Plasmodium falciparum PF3D7_1414100 (Zinc finger protein, putative)

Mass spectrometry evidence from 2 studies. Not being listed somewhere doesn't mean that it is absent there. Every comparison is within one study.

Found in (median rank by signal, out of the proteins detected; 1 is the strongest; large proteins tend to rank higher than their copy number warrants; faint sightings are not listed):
gametocytes: rank 2000 of 4300 (1 study)
asexual blood stage (Plasmodium falciparum with Homo sapiens): rank 3300 of 5900 (1 study)
cultured cells: rank 2900 of 4100 (1 study)